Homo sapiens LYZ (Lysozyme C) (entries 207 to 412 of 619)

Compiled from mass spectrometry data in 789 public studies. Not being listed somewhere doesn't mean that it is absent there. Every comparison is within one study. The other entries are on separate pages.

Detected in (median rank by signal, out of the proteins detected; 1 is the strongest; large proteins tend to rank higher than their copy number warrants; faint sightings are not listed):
- HPAF-II cells | rank 550 of 2700 (3 studies, 130 to 2100)
- mammary gland | rank 330 of 950 (1 study)
- pancreatic tumor epithelium | rank 600 of 3200 (1 study)
- blood serum | rank 210 of 400 (20 studies, middle half 180 to 240)
- bile | rank 490 of 2000 (2 studies, 360 to 610)
- NUGC cells | rank 520 of 2200 (1 study)
- gut microbiome (microbial community with Homo sapiens) | rank 310 of 790 (1 study)
- urinary bladder | rank 610 of 3100 (2 studies, 190 to 1000)
- urine | rank 340 of 900 (13 studies, middle half 190 to 440)
- maternal-fetal contact region | rank 390 of 1200 (1 study)
- KM12C cells | rank 940 of 6800 (1 study)
- oral squamous cell carcinoma tissue | rank 480 of 1700 (1 study)
- adrenal gland | rank 990 of 6900 (2 studies, 800 to 1200)
- colon | rank 780 of 4300 (7 studies, 160 to 1500)
- blood | rank 540 of 2000 (2 studies, 290 to 780)
- sural nerve | rank 370 of 920 (1 study)
- naive B cells | rank 720 of 3300 (2 studies, 210 to 1200)
- lung fibroblasts on scaffold | rank 250 of 390 (1 study)
- HepG2 cells | rank 1000 of 6700 (17 studies, middle half 1000 to 1400)
- semen | rank 340 of 720 (1 study)
- myocardium | rank 680 of 2800 (1 study)
- lens | rank 380 of 880 (2 studies, 330 to 430)
- pleura | rank 970 of 5500 (1 study)
- coronary artery | rank 400 of 880 (1 study)
- KM12 cells | rank 990 of 5500 (2 studies, 470 to 1500)
- THP-1 cells (Homo sapiens with Semliki Forest virus) | rank 940 of 4900 (1 study)
- colorectal cancer organoids | rank 1100 of 6400 (1 study)
- pancreatic tumor stroma | rank 590 of 1900 (1 study)
- CD8+ T cells | rank 660 of 2400 (2 studies, 330 to 990)
- colon goblet cells | rank 1100 of 6800 (1 study)
- colon submucosa/wall | rank 760 of 3000 (1 study)
- bone marrow plasma cells | rank 980 of 4900 (2 studies, 420 to 1500)
- prostate | rank 710 of 2500 (3 studies, 250 to 2000)
- iPSC-derived astrocytes (Homo sapiens with JC polyomavirus) | rank 1300 of 7600 (1 study)
- left atrium | rank 1100 of 5300 (1 study)
- mitral valve | rank 640 of 1900 (2 studies, 330 to 940)
- spleen | rank 840 of 3200 (1 study)
- ovarian carcinoma | rank 980 of 4400 (1 study)
- amnion | rank 680 of 2100 (1 study)
- THP-1 cells | rank 1100 of 5100 (11 studies, middle half 530 to 1500)
- subcutaneous adipose tissue | rank 1100 of 4800 (2 studies, 750 to 1400)
- liver | rank 1100 of 4800 (18 studies, middle half 830 to 1700)
- BE(2)-C cells | rank 1300 of 7400 (1 study)
- esophageal epithelium | rank 780 of 2500 (1 study)
- left ventricle myocardium | rank 690 of 1800 (2 studies, 420 to 970)
- embryo | rank 570 of 1200 (1 study)
- kidney tubulointerstitium | rank 1400 of 6800 (1 study)
- cardiac fibroblasts | rank 1100 of 3900 (1 study)
- appendix | rank 820 of 2000 (1 study)
- breast | rank 800 of 1900 (5 studies, 450 to 1300)
- right atrium | rank 1300 of 5200 (2 studies, 1200 to 1400)
- left ventricle | rank 1300 of 5000 (5 studies, 1200 to 4000)
- pancreatic islets | rank 1600 of 6900 (1 study)
- intestinal organoid monolayers (Homo sapiens with microbial community) | rank 1500 of 6300 (1 study)
- KM12SM cells | rank 1500 of 6700 (1 study)
- astrocytes (Homo sapiens with Human immunodeficiency virus 1 with Severe acute respiratory syndrome coronavirus 2) | rank 1400 of 5600 (1 study)
- left atrial appendage | rank 890 of 2200 (1 study)
- RPMI 8226 cells | rank 770 of 1600 (1 study)
- gastric tumor tissue immune cells | rank 790 of 1600 (1 study)
- ovarian tumor | rank 1700 of 7300 (3 studies, 780 to 1700)
- HL-60 cells | rank 1200 of 3500 (2 studies, 110 to 2300)
- thyroid | rank 890 of 1900 (3 studies, 320 to 1100)
- dermal interstitial fluid | rank 750 of 1300 (1 study)
- decidua | rank 910 of 1900 (1 study)
- PLB-985 cells | rank 1600 of 5900 (1 study)
- C3A cells | rank 1200 of 3400 (1 study)
- AML cells | rank 1600 of 5800 (4 studies, 10 to 2500)
- medulloblastoma tumor | rank 2000 of 8300 (1 study)
- microglia | rank 1800 of 7200 (1 study)
- sperm | rank 1300 of 3300 (6 studies, 450 to 4400)
- CD8+ T cell clones | rank 1200 of 2800 (1 study)
- tumor | rank 1700 of 6200 (1 study)
- adrenal medulla | rank 1100 of 2400 (1 study)
- interventricular septum | rank 1600 of 5400 (1 study)
- THP-1 macrophages | rank 1300 of 3100 (3 studies, 640 to 1300)
- SW1463 cells | rank 2100 of 8600 (1 study)
- OCI cells | rank 1200 of 2900 (1 study)
- iris | rank 1200 of 2800 (1 study)
- craniopharyngioma | rank 1400 of 3600 (1 study)
- melanoma tumor | rank 1200 of 2700 (1 study)
- Calu-3 cells | rank 2100 of 7400 (2 studies, 2000 to 2200)
- type 2 skeletal muscle fibers | rank 1100 of 1900 (1 study)
- iPSC-derived endothelial cells | rank 2000 of 6700 (1 study)
- high-grade glioma | rank 1700 of 4600 (1 study)
- pancreas | rank 2000 of 6200 (3 studies, 10 to 2300)
- brain | rank 1700 of 4500 (2 studies, 1600 to 1700)
- chorionic villi | rank 1000 of 1500 (1 study)
- platelets | rank 1500 of 3500 (5 studies, 1000 to 2200)
- WI-38 cells | rank 1300 of 2500 (1 study)
- CD4+ T cells | rank 1400 of 2700 (1 study)
- skeletal muscle | rank 1500 of 3000 (9 studies, middle half 840 to 1500)
- colon mucosa | rank 1800 of 4200 (3 studies, 1700 to 2000)
- Merkel cell carcinoma xenograft tumor (Homo sapiens with Mus musculus) | rank 2800 of 11000 (1 study)
- ventricular zone | rank 1400 of 2600 (1 study)
- thymus | rank 1500 of 3100 (1 study)
- visceral adipose tissue | rank 1400 of 2500 (1 study)
- MUTZ-3 cells | rank 1800 of 4200 (1 study)
- muscle-tendon tissue | rank 1500 of 3000 (1 study)
- stem cell-derived islets | rank 2000 of 4700 (1 study)
- cerebral cortex | rank 2300 of 6100 (2 studies, 2200 to 2300)
- Calu-3 cells (Homo sapiens with Severe acute respiratory syndrome coronavirus 2) | rank 2500 of 7500 (2 studies, 2400 to 2600)
- pancreatic duct-like organoids | rank 2100 of 5200 (2 studies, 1500 to 2800)
- paraganglioma | rank 1800 of 3500 (1 study)
- Caco-2 cells | rank 2600 of 7400 (1 study)
- HepAD38 cells | rank 2000 of 4400 (1 study)
- Huh7 cells | rank 2700 of 7500 (6 studies, 1100 to 5200)
- astrocytes (Homo sapiens with Severe acute respiratory syndrome coronavirus 2) | rank 2300 of 5600 (1 study)
- monocyte-derived mature dendritic cells | rank 2000 of 3900 (1 study)
- Huh7 cells (Homo sapiens with SARS coronavirus) | rank 2500 of 6500 (1 study)
- motor cortex | rank 1800 of 3000 (1 study)
- RKO cells | rank 2300 of 5000 (2 studies, 320 to 4300)
- MKN45 cells | rank 1600 of 2400 (1 study)
- iPSC-derived microglia | rank 1800 of 3100 (3 studies, 660 to 3800)
- NB4 cells | rank 2300 of 4900 (2 studies, 1900 to 2800)
- cortical plate | rank 1700 of 2600 (1 study)
- medulloblastoma | rank 2900 of 7700 (2 studies, 1900 to 4000)
- pheochromocytoma cells | rank 2000 of 3600 (1 study)
- synovial membrane | rank 2900 of 7000 (1 study)
- monocyte-derived mature dendritic cells (Homo sapiens with Human alphaherpesvirus 1) | rank 2200 of 3900 (1 study)
- hepatocytes | rank 2300 of 4500 (3 studies, 1400 to 2600)
- Huh7 cells (Homo sapiens with Severe acute respiratory syndrome coronavirus 2) | rank 3100 of 7600 (1 study)
- AGS cells | rank 2600 of 5300 (3 studies, 2400 to 3300)
- skin tumor | rank 3000 of 6500 (1 study)
- monocyte-derived mature dendritic cells (Homo sapiens with Human alphaherpesvirus 2) | rank 2300 of 3900 (1 study)
- pericytes (Homo sapiens with Severe acute respiratory syndrome coronavirus 2) | rank 3000 of 6500 (1 study)
- substantia nigra | rank 2700 of 5000 (2 studies, 2600 to 2700)
- astrocytes | rank 2800 of 5600 (1 study)
- MIA PaCa-2 cells | rank 3500 of 8600 (1 study)
- HT-1080 cells | rank 2400 of 3900 (1 study)
- jejunal enterocytes | rank 3000 of 6200 (1 study)
- Huh7 cells (Homo sapiens with MERS coronavirus) | rank 3300 of 6900 (1 study)
- H4 neuroglioma cells | rank 2300 of 3500 (1 study)
- H441 cells | rank 3500 of 7600 (1 study)
- pericytes (Homo sapiens with Human immunodeficiency virus 1 with Severe acute respiratory syndrome coronavirus 2) | rank 3200 of 6500 (1 study)
- U251 cells | rank 2400 of 3600 (1 study)
- white matter | rank 2500 of 3600 (3 studies, 1600 to 3600)
- PC-3 cells | rank 3300 of 6400 (3 studies, 1400 to 3400)
- AsPC-1 cells | rank 2600 of 4000 (3 studies, 900 to 4600)
- LS1034 cells | rank 3700 of 7900 (1 study)
- 293T cells | rank 3700 of 7600 (1 study)
- 293T cells (Homo sapiens with Severe acute respiratory syndrome coronavirus 2) | rank 3800 of 7600 (1 study)
- pancreatic stellate cells | rank 2800 of 4200 (1 study)
- testis | rank 3400 of 5700 (1 study)
- cardiac organoids | rank 3200 of 5000 (2 studies, 2100 to 4300)
- pericytes | rank 3700 of 6500 (1 study)
- SW620 cells | rank 4000 of 7900 (1 study)
- CD4+ CAR-T cells | rank 3300 of 5100 (1 study)
- iPSC-derived macrophages | rank 3300 of 5300 (3 studies, 1700 to 5400)
- mesenchymal stem cells | rank 4000 of 7500 (1 study)
- perirhinal cortex | rank 3200 of 4900 (1 study)
- HUVEC | rank 3700 of 6000 (1 study)
- SW480 cells | rank 4300 of 7900 (1 study)
- LS174T cells | rank 3700 of 6000 (1 study)
- neural stem cells | rank 4600 of 8400 (2 studies, 3200 to 5900)
- K562 cells | rank 4300 of 7300 (5 studies, 2700 to 5200)
- skin organoid epidermis | rank 4200 of 7100 (1 study)
- patient-derived tumoroids | rank 4200 of 6600 (1 study)
- TEX cells | rank 4400 of 6800 (1 study)
- midbrain organoids | rank 4300 of 6300 (1 study)
- prostate cancer organoids | rank 4700 of 7100 (1 study)
- SH-SY5Y cells | rank 5200 of 7500 (1 study)

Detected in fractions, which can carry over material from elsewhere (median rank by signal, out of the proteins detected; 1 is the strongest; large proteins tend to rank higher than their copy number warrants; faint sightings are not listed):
- salivary pellicle, 3-min pellicle | rank 1 of 350 (1 study)
- HT-29 cells, culture medium | rank 3 of 2200 (1 study)
- LoVo cells, culture medium | rank 3 of 2100 (1 study)
- HL-60 cells, culture medium | rank 1 of 110 (1 study)
- colorectal cancer organoids, culture medium | rank 9 of 3700 (1 study)
- salivary pellicle, pellicle | rank 4 of 450 (1 study)
- spinal microtissues, culture medium | rank 6 of 830 (1 study)
- articular cartilage explants, culture medium | rank 6 of 460 (1 study)
- AGS cells, extracellular vesicles | rank 12 of 1400 (1 study)
- AsPC-1 cells, culture medium | rank 16 of 1300 (1 study)
- KM12L4a cells, culture medium | rank 23 of 2700 (1 study)
- neutrophils, culture medium | rank 3 of 45 (1 study)
- lung, insoluble fraction | rank 17 of 1400 (1 study)
- HepG2 cells, culture medium | rank 17 of 1100 (1 study)
- stomach, ultrafiltrate below 10 kDa | rank 21 of 1700 (1 study)
- AGS cells, extracellular vesicles (Homo sapiens with Helicobacter pylori) | rank 26 of 1600 (1 study)
- aorta, heparin cation exchange peak | rank 32 of 1900 (1 study)
- neutrophils, neutrophil extracellular traps | rank 15 of 400 (2 studies, 2 to 28)
- dental calculus, insoluble fraction (microbial community with Homo sapiens) | rank 14 of 290 (1 study)
- THP-1 cells, culture medium | rank 40 of 2000 (1 study)
- HT-29 cells, extracellular vesicles | rank 49 of 2300 (1 study)
- milk, extracellular vesicles | rank 14 of 140 (1 study)
- stomach, ultrafiltrate fraction (<10 kDa) | rank 24 of 410 (1 study)
- LoVo cells, extracellular vesicles | rank 58 of 2000 (1 study)
- circulating angiogenic cells, culture medium | rank 48 of 1100 (1 study)
- saliva, extracellular vesicles | rank 56 of 900 (2 studies, 19 to 92)
- blood plasma, bead-enriched proteins | rank 29 of 240 (1 study)
- bone marrow, extracellular vesicles | rank 60 of 950 (1 study)
- osteochondral explant culture medium, culture medium | rank 43 of 450 (1 study)
- Caco-2 cells, culture medium | rank 100 of 2000 (1 study)
- THP-1 macrophages, culture medium | rank 84 of 1200 (1 study)
- feces, insoluble pellet (microbial community with Homo sapiens) | rank 20 of 67 (1 study)
- musculoskeletal amyloidoma, Congo red-positive regions | rank 41 of 260 (1 study)
- 3D bone model, culture medium | rank 130 of 2300 (1 study)
- Huh7 cells, culture medium | rank 100 of 1400 (1 study)
- breast milk, milk serum | rank 42 of 200 (1 study)
- cerebrospinal fluid, bead-enriched fraction | rank 90 of 880 (1 study)
- atherosclerotic plaque, culture medium | rank 67 of 470 (1 study)
- aqueous humor, depleted of abundant proteins | rank 73 of 530 (1 study)
- neutrophils, cytosol | rank 120 of 1500 (1 study)
- wound fluid, peptide fraction (<30 kDa filtrate) | rank 95 of 840 (1 study)
- bronchoalveolar lavage fluid, depleted of abundant proteins | rank 110 of 1200 (2 studies, 83 to 140)
- aorta, whole extract | rank 120 of 1200 (1 study)
- Jurkat cells, SMA-resistant membranes | rank 140 of 1500 (1 study)
- cerebrospinal fluid, depleted of abundant proteins | rank 140 of 1500 (2 studies, 89 to 190)